== Cerebrospinal fluid proteins in amyotrophic lateral sclerosis compared with healthy controls, second visit ==

Cerebrospinal fluid was sampled again from people with amyotrophic lateral sclerosis (ALS) and from healthy controls at a second visit about four months after the first. The aim was to follow changes as the disease progresses. Abundant plasma-type proteins were removed by immunodepletion before label-free mass spectrometry.

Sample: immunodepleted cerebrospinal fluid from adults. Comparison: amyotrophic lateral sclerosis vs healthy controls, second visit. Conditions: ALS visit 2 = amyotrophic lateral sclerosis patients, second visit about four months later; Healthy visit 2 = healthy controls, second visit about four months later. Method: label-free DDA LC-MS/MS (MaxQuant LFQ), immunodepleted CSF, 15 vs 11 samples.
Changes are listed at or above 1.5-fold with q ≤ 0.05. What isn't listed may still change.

Of 735 proteins tested, 1 was higher and none lower in “ALS visit 2” than in “Healthy visit 2”.

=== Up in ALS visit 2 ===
CHI3L2 (Chitinase-3-like protein 2): 2.2-fold, 15/15 agree.

Chitinase-3-like protein 2 rises about 2.2-fold. It is a secreted chitinase-like lectin linked to activated glia and macrophages, and it points to ongoing neuroinflammation in ALS.